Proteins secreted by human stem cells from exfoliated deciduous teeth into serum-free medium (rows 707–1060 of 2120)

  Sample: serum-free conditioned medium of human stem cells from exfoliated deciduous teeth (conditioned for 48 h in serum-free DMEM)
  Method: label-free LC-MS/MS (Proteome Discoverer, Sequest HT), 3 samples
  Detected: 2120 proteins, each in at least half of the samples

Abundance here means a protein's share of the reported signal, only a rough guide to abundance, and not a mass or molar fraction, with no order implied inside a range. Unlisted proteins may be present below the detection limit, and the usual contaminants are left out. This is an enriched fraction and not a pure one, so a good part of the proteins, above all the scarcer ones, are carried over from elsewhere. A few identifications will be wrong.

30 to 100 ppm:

| Gene | Description | Annotated in |
| --- | --- | --- |
| AAMP | Angio-associated migratory cell protein | cell membrane and cytoplasm |
| AARS1 | Alanine--tRNA ligase, cytoplasmic | cytoplasm and nucleus |
| AHCY | Adenosylhomocysteinase | cytoplasm and melanosome |
| AK1 | Adenylate kinase isoenzyme 1 | cytoplasm |
| ANG | Angiogenin | secreted and nucleus |
| ANXA11 | Annexin A11 | cytoplasm and melanosome |
| APEX1 | DNA repair nuclease/redox regulator APEX1 | nucleus and nucleolus |
| APOE | Apolipoprotein E | secreted and extracellular space |
| ARCN1 | Coatomer subunit delta | cytoplasm and Golgi |
| ARPC1A | Actin-related protein 2/3 complex subunit 1A | cytoplasm and cytoskeleton |
| BTD | Biotinidase | secreted and extracellular space |
| CANT1 | Soluble calcium-activated nucleotidase 1 | endoplasmic reticulum and Golgi |
| CAPN2 | Calpain-2 catalytic subunit | cytoplasm and cell membrane |
| CCT7 | T-complex protein 1 subunit eta | cytoplasm |
| CDC42 | Cell division control protein 42 homolog | cell membrane and cytoplasm |
| CLTA | Clathrin light chain A | cytoplasmic vesicle membrane and membrane |
| COPA | Coatomer subunit alpha | cytoplasm and Golgi |
| COPB2 | Coatomer subunit beta' | cytoplasm and cytosol |
| CTSA | Lysosomal protective protein | lysosome |
| CTSC | Dipeptidyl peptidase 1 | lysosome |
| DHX9 | ATP-dependent RNA helicase A | nucleus and nucleoplasm |
| DPP3 | Dipeptidyl peptidase 3 | cytoplasm and cytosol |
| DPYSL3 | Dihydropyrimidinase-related protein 3 | cytoplasm and cell projection |
| EIF2S3 | Eukaryotic translation initiation factor 2 subunit 3 | cytoplasm and cytosol |
| EIF3B | Eukaryotic translation initiation factor 3 subunit B | cytoplasm and stress granule |
| EIF3I | Eukaryotic translation initiation factor 3 subunit I | cytoplasm |
| EML2 | Echinoderm microtubule-associated protein-like 2 | cytoplasm and cytoskeleton |
| ENSEMBL:ENSBTAP00000031360 | (Bos taurus) 55 kDa protein |  |
| ENSEMBL:ENSBTAP00000034412 | (Bos taurus) similar to C4b-binding protein alpha chain |  |
| EPDR1 | Mammalian ependymin-related protein 1 | lysosome and secreted |
| GM2A | Ganglioside GM2 activator | lysosome |
| GNB1 | Guanine nucleotide-binding protein G(I)/G(S)/G(T) subunit beta-1 |  |
| GNPTG | N-acetylglucosamine-1-phosphotransferase subunit gamma | secreted and Golgi |
| GPX3 | Glutathione peroxidase 3 | secreted |
| H3-3A | Histone H3.3 | nucleus and chromosome |
| HAPLN3 | Hyaluronan and proteoglycan link protein 3 | secreted and extracellular space |
| HNRNPAB | Heterogeneous nuclear ribonucleoprotein A/B | nucleus and cytoplasm |
| IDH1 | Isocitrate dehydrogenase [NADP] cytoplasmic | cytoplasm and cytosol |
| LMNB2 | Lamin-B2 | nucleus |
| LMO7 | LIM domain only protein 7 |  |
| LRRC59 | Leucine-rich repeat-containing protein 59 | microsome membrane and endoplasmic reticulum |
| MAMDC2 | MAM domain-containing protein 2 | secreted and extracellular space |
| MAN2A1 | Alpha-mannosidase 2 | Golgi |
| MAP1LC3B | Microtubule-associated protein 1 light chain 3 beta | cytoplasmic vesicle and autophagosome membrane |
| MAPK1 | Mitogen-activated protein kinase 1 | cytoplasm and cytoskeleton |
| ME1 | NADP-dependent malic enzyme | cytoplasm |
| MT2A | Metallothionein-2 |  |
| NAP1L1 | Nucleosome assembly protein 1-like 1 | nucleus and melanosome |
| NECTIN2 | Nectin-2 | cell membrane |
| NFASC | Neurofascin | cell membrane and cell junction |
| NPTX1 | Neuronal pentraxin-1 | secreted and cytoplasmic vesicle |
| OLFML2A | Olfactomedin-like protein 2A | secreted |
| PALM2AKAP2 | PALM2-AKAP2 fusion protein | apical cell membrane |
| PDCD5 | Programmed cell death protein 5 |  |
| PHPT1 | 14 kDa phosphohistidine phosphatase | cytoplasm |
| PIN1 | Peptidyl-prolyl cis-trans isomerase NIMA-interacting 1 | nucleus and cytoplasm |
| POFUT1 | GDP-fucose protein O-fucosyltransferase 1 | endoplasmic reticulum |
| PPME1 | Protein phosphatase methylesterase 1 |  |
| PPP1R14B | Protein phosphatase 1 regulatory subunit 14B | cytoplasm |
| PPP2R1A | Serine/threonine-protein phosphatase 2A 65 kDa regulatory subunit A alpha isoform | cytoplasm and nucleus |
| PRNP | Major prion protein | cell membrane and Golgi |
| PTBP1 | Polypyrimidine tract-binding protein 1 | nucleus |
| PTPRG | Receptor-type tyrosine-protein phosphatase gamma | membrane |
| PYGB | Glycogen phosphorylase, brain form |  |
| RAC1 | Ras-related C3 botulinum toxin substrate 1 | cell membrane and melanosome |
| RECK | Reversion-inducing cysteine-rich protein with Kazal motifs | cell membrane |
| RHOA | Transforming protein RhoA | cell membrane and cytoplasm |
| RPS10 | Small ribosomal subunit protein eS10 | cytoplasm and nucleus |
| RPS21 | Small ribosomal subunit protein eS21 | cytoplasm and cytosol |
| RPS9 | Small ribosomal subunit protein uS4 | cytoplasm and nucleus |
| RUVBL2 | RuvB-like 2 | nucleus and nucleoplasm |
| SDCBP | Syntenin-1 | cell junction and focal adhesion |
| SERPINA3 | Alpha-1-antichymotrypsin | secreted |
| SNRNP200 | U5 small nuclear ribonucleoprotein 200 kDa helicase | nucleus |
| SNRPG | Small nuclear ribonucleoprotein G | cytoplasm and cytosol |
| SRGAP2B | SLIT-ROBO Rho GTPase-activating protein 2B |  |
| SSB | Lupus La protein | nucleus |
| STAM | Signal transducing adapter molecule 1 | cytoplasm and early endosome membrane |
| TARS1 | Threonine--tRNA ligase 1, cytoplasmic | cytoplasm |
| TPP2 | Tripeptidyl-peptidase 2 | cytoplasm and nucleus |
| USP14 | Ubiquitin carboxyl-terminal hydrolase 14 | cytoplasm and cell membrane |
| USP5 | Ubiquitin carboxyl-terminal hydrolase 5 | cytoplasm and stress granule |
| ZNF185 | Zinc finger protein 185 | cytoplasm and cytoskeleton |

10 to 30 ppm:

| Gene | Protein | Annotated in |
| --- | --- | --- |
| ACAT2 | Acetyl-CoA acetyltransferase, cytosolic | cytoplasm and cytosol |
| ACTR1A | Alpha-centractin | cytoplasm and cytoskeleton |
| ADI1 | Acireductone dioxygenase | cytoplasm and nucleus |
| ADIRF | Adipogenesis regulatory factor | nucleus |
| ADSL | Adenylosuccinate lyase |  |
| ADSS2 | Adenylosuccinate synthetase isozyme 2 | cytoplasm and mitochondrion |
| AHSA1 | Activator of 90 kDa heat shock protein ATPase homolog 1 | cytoplasm and cytosol |
| AK2 | Adenylate kinase 2, mitochondrial | mitochondrion |
| AKR1C3 | Aldo-keto reductase family 1 member C3 | cytoplasm |
| ALAD | Delta-aminolevulinic acid dehydratase | cytoplasm and cytosol |
| ALYREF | THO complex subunit 4 | nucleus and cytoplasm |
| ANP32B | Acidic leucine-rich nuclear phosphoprotein 32 family member B | nucleus and cytoplasm |
| ANXA4 | Annexin A4 | zymogen granule membrane |
| AP2A1 | AP-2 complex subunit alpha-1 | cell membrane and membrane |
| AP2M1 | AP-2 complex subunit mu | cell membrane and membrane |
| ARSA | Arylsulfatase A | endoplasmic reticulum and lysosome |
| ASAH1 | Acid ceramidase | lysosome and secreted |
| ASPH | Aspartyl/asparaginyl beta-hydroxylase | endoplasmic reticulum and sarcoplasmic reticulum membrane |
| ASPN | Asporin | secreted and extracellular space |
| ATIC | Bifunctional purine biosynthesis protein ATIC | cytoplasm and cytosol |
| ATP6AP2 | Renin receptor | endoplasmic reticulum and lysosome |
| ATP6V1A | V-type proton ATPase catalytic subunit A | cytoplasm and cytosol |
| ATXN2L | Ataxin-2-like protein | membrane and cytoplasm |
| BAG3 | BAG family molecular chaperone regulator 3 | nucleus and cytoplasm |
| BOLA2 | BolA-like protein 2 | cytoplasm and nucleus |
| BPNT1 | 3'(2'),5'-bisphosphate nucleotidase 1 |  |
| BSG | Basigin | melanosome and cell membrane |
| C1QTNF3 | Complement C1q tumor necrosis factor-related protein 3 | secreted |
| C2 | Complement C2 | secreted and cell surface |
| CAP2 | Adenylyl cyclase-associated protein 2 | cell membrane |
| CAPG | Macrophage-capping protein | nucleus and cytoplasm |
| CAPN1 | Calpain-1 catalytic subunit | cytoplasm and cell membrane |
| CAPRIN1 | Caprin-1 | cytoplasm and cytoplasmic ribonucleoprotein granule |
| CAPZA2 | F-actin-capping protein subunit alpha-2 |  |
| CAT | Catalase | peroxisome |
| CAVIN3 | Caveolae-associated protein 3 | cytoplasm and membrane |
| CCN5 | CCN family member 5 | secreted |
| CDV3 | Protein CDV3 homolog | cytoplasm |
| CHID1 | Chitinase domain-containing protein 1 | secreted and lysosome |
| CHMP5 | Charged multivesicular body protein 5 | cytoplasm and cytosol |
| CHPF | Chondroitin sulfate synthase 2 | Golgi and cytoplasm |
| CHSY3 | Chondroitin sulfate synthase 3 | Golgi |
| COLEC12 | Collectin-12 | membrane |
| COPG1 | Coatomer subunit gamma-1 | cytoplasm and Golgi |
| COPS2 | COP9 signalosome complex subunit 2 | cytoplasm and nucleus |
| COPS4 | COP9 signalosome complex subunit 4 | cytoplasm and nucleus |
| COPS5 | COP9 signalosome complex subunit 5 | cytoplasm and cytosol |
| COPS6 | COP9 signalosome complex subunit 6 | nucleus and cytoplasm |
| CPXM2 | Inactive carboxypeptidase-like protein X2 | secreted |
| CRABP2 | Cellular retinoic acid-binding protein 2 | cytoplasm and endoplasmic reticulum |
| CRIP2 | Cysteine-rich protein 2 |  |
| CRK | Adapter molecule crk | cytoplasm and cell membrane |
| CRKL | Crk-like protein |  |
| CSRP2 | Cysteine and glycine-rich protein 2 | nucleus |
| CST1 | Cystatin-SN | secreted |
| CST2 | Cystatin-SA | secreted |
| CTNNA1 | Catenin alpha-1 | cytoplasm and cytoskeleton |
| CTNNB1 | Catenin beta-1 | cytoplasm and nucleus |
| CTSF | Cathepsin F | lysosome |
| DBN1 | Drebrin | cytoplasm and cell projection |
| DCPS | m7GpppX diphosphatase | cytoplasm and nucleus |
| DCTN1 | Dynactin subunit 1 | cytoplasm and cytoskeleton |
| DDAH2 | Putative hydrolase DDAH2 | cytoplasm and mitochondrion |
| DLG2 | Disks large homolog 2 | cell membrane and postsynaptic density |
| DNAJB11 | DnaJ homolog subfamily B member 11 | endoplasmic reticulum |
| DNAJC3 | DnaJ homolog subfamily C member 3 | endoplasmic reticulum |
| DNAJC8 | DnaJ homolog subfamily C member 8 | nucleus |
| EDF1 | Endothelial differentiation-related factor 1 | cytoplasm and nucleus |
| EEA1 | Early endosome antigen 1 | cytoplasm and early endosome membrane |
| EFHD2 | EF-hand domain-containing protein D2 | membrane raft |
| EGFR | Epidermal growth factor receptor | cell membrane and endoplasmic reticulum |
| EIF1AY | Eukaryotic translation initiation factor 1A, Y-chromosomal | cytoplasm |
| EIF3G | Eukaryotic translation initiation factor 3 subunit G | cytoplasm and nucleus |
| EIF4B | Eukaryotic translation initiation factor 4B |  |
| EIF4H | Eukaryotic translation initiation factor 4H | cytoplasm and perinuclear region |
| ELOC | Elongin-C | nucleus |
| ENSEMBL:ENSBTAP00000016285 | (Bos taurus) similar to peptidoglycan recognition protein L |  |
| ENSEMBL:ENSBTAP00000033053 | (Bos taurus) 15 kDa protein |  |
| ERH | Enhancer of rudimentary homolog | nucleus |
| ESD | S-formylglutathione hydrolase | cytoplasm and cytoplasmic vesicle |
| ETF1 | Eukaryotic peptide chain release factor subunit 1 | cytoplasm |
| F11 | Coagulation factor XI | secreted |
| FABP5 | Fatty acid-binding protein 5 | cytoplasm and nucleus |
| FAH | Fumarylacetoacetase |  |
| FBLN2 | Fibulin-2 | secreted and extracellular space |
| FBLN7 | Fibulin-7 | secreted and extracellular space |
| FBN3 | Fibrillin-3 | secreted and extracellular space |
| FDPS | Farnesyl pyrophosphate synthase | cytoplasm |
| FGF7 | Fibroblast growth factor 7 | secreted |
| FHL2 | Four and a half LIM domains protein 2 | cytoplasm and nucleus |
| FKBP2 | Peptidyl-prolyl cis-trans isomerase FKBP2 | endoplasmic reticulum |
| FKBP4 | Peptidyl-prolyl cis-trans isomerase FKBP4 | cytoplasm and cytosol |
| FKBP7 | Peptidyl-prolyl cis-trans isomerase FKBP7 | endoplasmic reticulum |
| FLRT2 | Leucine-rich repeat transmembrane protein FLRT2 | cell membrane and endoplasmic reticulum |
| FUBP1 | Far upstream element-binding protein 1 | nucleus |
| FUS | RNA-binding protein FUS | nucleus |
| G3BP1 | Ras GTPase-activating protein-binding protein 1 | cytoplasm and cytosol |
| GAA | Lysosomal alpha-glucosidase | lysosome |
| GALNS | N-acetylgalactosamine-6-sulfatase | lysosome |
| GALNT10 | Polypeptide N-acetylgalactosaminyltransferase 10 | Golgi |
| GALNT7 | N-acetylgalactosaminyltransferase 7 | Golgi |
| GAS1 | Growth arrest-specific protein 1 | cell membrane |
| GLOD4 | Glyoxalase domain-containing protein 4 | mitochondrion |
| GLRX3 | Glutaredoxin-3 | cytoplasm and cytosol |
| GNAI2 | Guanine nucleotide-binding protein G(i) subunit alpha-2 | cytoplasm and cytoskeleton |
| GNG12 | Guanine nucleotide-binding protein G(I)/G(S)/G(O) subunit gamma-12 | cell membrane |
| GNPDA1 | Glucosamine-6-phosphate deaminase 1 | cytoplasm |
| GORASP2 | Golgi reassembly-stacking protein 2 | Golgi and endoplasmic reticulum |
| GPS1 | COP9 signalosome complex subunit 1 | cytoplasm and nucleus |
| GRIPAP1 | GRIP1-associated protein 1 | early endosome membrane and recycling endosome membrane |
| GYG1 | Glycogenin-1 | cytoplasm and nucleus |
| HEBP2 | Heme-binding protein 2 | cytoplasm and mitochondrion |
| HGF | Hepatocyte growth factor |  |
| HHIPL1 | HHIP-like protein 1 | secreted |
| HINT1 | Adenosine 5'-monophosphoramidase HINT1 | cytoplasm and nucleus |
| HIP1 | Huntingtin-interacting protein 1 | cytoplasm and nucleus |
| HMGA1 | High mobility group protein HMG-I/HMG-Y | nucleus and chromosome |
| HNRNPDL | Heterogeneous nuclear ribonucleoprotein D-like | nucleus and cytoplasm |
| HNRNPF | Heterogeneous nuclear ribonucleoprotein F | nucleus and nucleoplasm |
| HNRNPM | Heterogeneous nuclear ribonucleoprotein M | nucleus and nucleolus |
| HPRT1 | Hypoxanthine-guanine phosphoribosyltransferase | cytoplasm |
| HS6ST1 | Heparan-sulfate 6-O-sulfotransferase 1 | membrane |
| HSPA9 | Stress-70 protein, mitochondrial | mitochondrion and nucleus |
| HSPH1 | Heat shock protein 105 kDa | cytoplasm |
| HTRA3 | Serine protease HTRA3 | secreted |
| IAH1 | Isoamyl acetate-hydrolyzing esterase 1 homolog |  |
| IGLL5 | Immunoglobulin lambda-like polypeptide 5 | secreted |
| IL1RAP | Interleukin-1 receptor accessory protein | cell membrane and secreted |
| IL6 | Interleukin-6 | secreted |
| IL6ST | Interleukin-6 receptor subunit beta | cell membrane and secreted |
| ITGA5 | Integrin alpha-5 | cell membrane and cell junction |
| ITGAV | Integrin alpha-V | cell membrane and cell junction |
| KARS1 | Lysine--tRNA ligase | cytoplasm and cytosol |
| KIF5B | Kinesin-1 heavy chain | cytoplasm and cytoskeleton |
| KTN1 | Kinectin | endoplasmic reticulum |
| LIF | Leukemia inhibitory factor | secreted |
| LIN7C | Protein lin-7 homolog C | cell membrane and basolateral cell membrane |
| LOXL1 | Lysyl oxidase homolog 1 | secreted and extracellular space |
| LPP | Lipoma-preferred partner | nucleus and cytoplasm |
| LRSAM1 | E3 ubiquitin-protein ligase LRSAM1 | cytoplasm |
| MAN2B1 | Lysosomal alpha-mannosidase | lysosome |
| MAP1A | Microtubule-associated protein 1A | cytoplasm and cytoskeleton |
| MATN2 | Matrilin-2 | secreted |
| MBTPS1 | Membrane-bound transcription factor site-1 protease | endoplasmic reticulum and Golgi |
| MDK | Midkine | secreted |
| MESD | LRP chaperone MESD | endoplasmic reticulum |
| MPRIP | Myosin phosphatase Rho-interacting protein | cytoplasm and cytoskeleton |
| NACA | Nascent polypeptide-associated complex subunit alpha | cytoplasm and nucleus |
| NAGK | N-acetyl-D-glucosamine kinase |  |
| NARS1 | Asparagine--tRNA ligase, cytoplasmic | cytoplasm |
| NASP | Nuclear autoantigenic sperm protein | cytoplasm and nucleus |
| NDNF | Protein NDNF | secreted |
| NEGR1 | Neuronal growth regulator 1 | cell membrane |
| NEXN | Nexilin | cytoplasm and cytoskeleton |
| NOMO2 | BOS complex subunit NOMO2 | endoplasmic reticulum |
| NONO | Non-POU domain-containing octamer-binding protein | nucleus and nucleolus |
| NTM | Neurotrimin | cell membrane |
| NUDT5 | ADP-sugar pyrophosphatase | nucleus |
| NUMA1 | Nuclear mitotic apparatus protein 1 | nucleus and nucleoplasm |
| NUTF2 | Nuclear transport factor 2 | cytoplasm and cytosol |
| OAF | Out at first protein homolog |  |
| OLA1 | Obg-like ATPase 1 | cytoplasm and nucleus |
| OMD | Osteomodulin | secreted and extracellular space |
| PA2G4 | Proliferation-associated protein 2G4 | cytoplasm and nucleus |
| PAFAH1B2 | Platelet-activating factor acetylhydrolase IB subunit alpha2 | cytoplasm |
| PARVA | Alpha-parvin | cell junction and focal adhesion |
| PCBD1 | Pterin-4-alpha-carbinolamine dehydratase | cytoplasm and nucleus |
| PCDH18 | Protocadherin-18 | cell membrane |
| PCDHGC3 | Protocadherin gamma-C3 | cell membrane |
| PCNA | Proliferating cell nuclear antigen | nucleus |
| PDAP1 | 28 kDa heat- and acid-stable phosphoprotein |  |
| PDGFD | Platelet-derived growth factor D | secreted |
| PDGFRL | Platelet-derived growth factor receptor-like protein | secreted |
| PFN2 | Profilin-2 | cytoplasm and cytoskeleton |
| PGM1 | Phosphoglucomutase-1 | cytoplasm |
| PGM2 | Phosphopentomutase | cytoplasm and cytosol |
| PGM3 | Phosphoacetylglucosamine mutase |  |
| PITPNB | Phosphatidylinositol transfer protein beta isoform | Golgi and endoplasmic reticulum |
| PLCB3 | 1-phosphatidylinositol 4,5-bisphosphate phosphodiesterase beta-3 | cytoplasm and membrane |
| PNP | Purine nucleoside phosphorylase | cytoplasm |
| POFUT2 | GDP-fucose protein O-fucosyltransferase 2 | endoplasmic reticulum and Golgi |
| POGLUT3 | Protein O-glucosyltransferase 3 | endoplasmic reticulum |
| PPA2 | Inorganic pyrophosphatase 2, mitochondrial | mitochondrion |
| PPM1F | Protein phosphatase 1F |  |
| PPP1R14A | Protein phosphatase 1 regulatory subunit 14A | cytoplasm |
| PRDX3 | Thioredoxin-dependent peroxide reductase, mitochondrial | mitochondrion and cytoplasm |
| PRDX5 | Peroxiredoxin-5, mitochondrial | mitochondrion and cytoplasm |
| PRKAR1A | cAMP-dependent protein kinase type I-alpha regulatory subunit | cell membrane |
| PRMT1 | Protein arginine N-methyltransferase 1 | nucleus and nucleoplasm |
| PROS1 | Vitamin K-dependent protein S | secreted |
| PRPF19 | Pre-mRNA-processing factor 19 | nucleus and nucleoplasm |
| PSMB7 | Proteasome subunit beta type-7 | cytoplasm and nucleus |
| PSMB8 | Proteasome subunit beta type-8 | cytoplasm and nucleus |
| PSMC2 | 26S proteasome regulatory subunit 7 | cytoplasm |
| PSMC3 | 26S proteasome regulatory subunit 6A | cytoplasm and nucleus |
| PSMC6 | 26S proteasome regulatory subunit 10B | cytoplasm and nucleus |
| PSMD7 | 26S proteasome non-ATPase regulatory subunit 7 |  |
| PSME3 | Proteasome activator complex subunit 3 | nucleus and cytoplasm |
| PTGR1 | Prostaglandin reductase 1 | cytoplasm |
| PTPN11 | Tyrosine-protein phosphatase non-receptor type 11 | cytoplasm and nucleus |
| PTPRS | Receptor-type tyrosine-protein phosphatase S | cell membrane and cell projection |
| PWP1 | Periodic tryptophan protein 1 homolog | nucleus and nucleolus |
| PYGL | Glycogen phosphorylase, liver form | cytoplasm and cytosol |
| RAB1A | Ras-related protein Rab-1A | Golgi and endoplasmic reticulum |
| RAD23A | UV excision repair protein RAD23 homolog A | nucleus |
| RANBP1 | Ran-specific GTPase-activating protein |  |
| RBM8A | RNA-binding protein 8A | nucleus and cytoplasm |
| ROCK2 | Rho-associated protein kinase 2 | cytoplasm and cell membrane |
| RPL11 | Large ribosomal subunit protein uL5 | nucleus and nucleolus |
| RPL18 | Large ribosomal subunit protein eL18 | cytoplasm and cytosol |
| RPL22 | Large ribosomal subunit protein eL22 | cytoplasm |
| RPL23 | Large ribosomal subunit protein uL14 | cytoplasm |
| RPL26 | Large ribosomal subunit protein uL24 | cytoplasm |
| RPL27 | Large ribosomal subunit protein eL27 | cytoplasm and cytosol |
| RPL35A | Large ribosomal subunit protein eL33 | cytoplasm |
| RPL7A | Large ribosomal subunit protein eL8 | cytoplasm |
| RPS13 | Small ribosomal subunit protein uS15 | cytoplasm and nucleus |
| RPS15A | Small ribosomal subunit protein uS8 | cytoplasm and nucleus |
| RPS2 | Small ribosomal subunit protein uS5 | cytoplasm and nucleus |
| RPS5 | Small ribosomal subunit protein uS7 | cytoplasm and nucleus |
| RTRAF | RNA transcription, translation and transport factor protein | nucleus and cytoplasm |
| RUVBL1 | RuvB-like 1 | nucleus and nucleoplasm |
| SARS1 | Serine--tRNA ligase, cytoplasmic | cytoplasm and nucleus |
| SCG2 | Secretogranin-2 | secreted |
| SCRG1 | Scrapie-responsive protein 1 | secreted |
| SCRN1 | Secernin-1 | cytoplasm |
| SDC1 | Syndecan-1 | membrane and secreted |
| SEC23A | Protein transport protein Sec23A | cytoplasmic vesicle and copii-coated vesicle membrane |
| SEC24C | Protein transport protein Sec24C | cytoplasmic vesicle and copii-coated vesicle membrane |
| SECTM1 | Secreted and transmembrane protein 1 | cell membrane and secreted |
| SELENOM | Selenoprotein M | cytoplasm and perinuclear region |
| SF3A1 | Splicing factor 3A subunit 1 | nucleus |
| SFRP1 | Secreted frizzled-related protein 1 | secreted |
| SGSH | N-sulphoglucosamine sulphohydrolase | lysosome |
| SHISA5 | Protein shisa-5 | endoplasmic reticulum and nucleus |
| SKP1 | S-phase kinase-associated protein 1 |  |
| SMS | Spermine synthase |  |
| SNRPD3 | Small nuclear ribonucleoprotein Sm D3 | cytoplasm and cytosol |
| SNX12 | Sorting nexin-12 | membrane |
| SPTBN4 | Spectrin beta chain, non-erythrocytic 4 | cytoplasm and cytoskeleton |
| SRI | Sorcin | cytoplasm and sarcoplasmic reticulum membrane |
| SRPX | Sushi repeat-containing protein SRPX | cell surface |
| STIP1 | Stress-induced-phosphoprotein 1 | cytoplasm and nucleus |
| STX7 | Syntaxin-7 | early endosome membrane |
| SULF2 | Extracellular sulfatase Sulf-2 | endoplasmic reticulum and Golgi |
| SUMF2 | Inactive C-alpha-formylglycine-generating enzyme 2 | endoplasmic reticulum |
| SUSD5 | Sushi domain-containing protein 5 | membrane |
| SYNPO2 | Synaptopodin-2 | nucleus and cytoplasm |
| TBCB | Tubulin-folding cofactor B | cytoplasm and cytoskeleton |
| TES | Testin | cytoplasm and cell junction |
| TMOD3 | Tropomodulin-3 | cytoplasm and cytoskeleton |
| TNFAIP6 | Tumor necrosis factor-inducible gene 6 protein | secreted |
| TP53I3 | Quinone oxidoreductase PIG3 |  |
| TRIO | Triple functional domain protein | cytoplasm and cell projection |
| TUBA1C | Tubulin alpha-1C chain | cytoplasm and cytoskeleton |
| TWF1 | Twinfilin-1 | cytoplasm and cytoskeleton |
| TXNDC12 | Thioredoxin domain-containing protein 12 | endoplasmic reticulum |
| TXNL1 | Thioredoxin-like protein 1 | cytoplasm and nucleus |
| UBE2I | SUMO-conjugating enzyme UBC9 | nucleus and cytoplasm |
| UBE2V1 | Ubiquitin-conjugating enzyme E2 variant 1 | nucleus |
| UFC1 | Ubiquitin-fold modifier-conjugating enzyme 1 |  |
| UFM1 | Ubiquitin-fold modifier 1 | nucleus and cytoplasm |
| UGDH | UDP-glucose 6-dehydrogenase |  |
| UGGT1 | UDP-glucose:glycoprotein glucosyltransferase 1 | endoplasmic reticulum |
| ULBP2 | UL16-binding protein 2 | cell membrane and endoplasmic reticulum |
| UTRN | Utrophin | postsynaptic cell membrane and cytoplasm |
| VAPA | Vesicle-associated membrane protein-associated protein A | endoplasmic reticulum and cell membrane |
| VEGFA | Vascular endothelial growth factor A, long form | cytoplasm and nucleus |
| VNN1 | Pantetheinase | cell membrane |
| WFDC1 | WAP four-disulfide core domain protein 1 | secreted |
| XYLT2 | Xylosyltransferase 2 | Golgi and secreted |